== Trypanosoma cruzi C4B63_18g230, Uncharacterized protein ==

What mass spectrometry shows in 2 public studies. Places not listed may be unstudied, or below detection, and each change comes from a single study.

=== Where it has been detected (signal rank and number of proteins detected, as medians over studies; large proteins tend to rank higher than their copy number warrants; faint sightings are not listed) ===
  cultured cells [#1900 of 3200 (1 study)]

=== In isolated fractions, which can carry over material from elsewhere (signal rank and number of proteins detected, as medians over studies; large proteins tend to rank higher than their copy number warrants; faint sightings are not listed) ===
  cultured cells, soluble fraction [#470 of 2000 (1 study)]

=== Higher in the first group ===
  Trypanosoma cruzi Sylvio X10 cell culture-derived trypomastigotes from infected H9-C2 cardiomyocyte cultures vs Trypanosoma cruzi Sylvio X10 epimastigotes from axenic culture; cell-derived trypomastigotes vs epimastigotes: 2.4x (n=4)

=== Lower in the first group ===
  Trypanosoma cruzi Sylvio X10 metacyclic trypomastigotes purified from culture vs Trypanosoma cruzi Sylvio X10 epimastigotes from axenic culture; metacyclic trypomastigotes vs epimastigotes: 1.5x (n=4)
  Trypanosoma cruzi Sylvio X10 amastigotes purified from infected H9-C2 cardiomyocyte cultures vs Trypanosoma cruzi Sylvio X10 epimastigotes from axenic culture; amastigotes vs epimastigotes: 2.3x (n=4)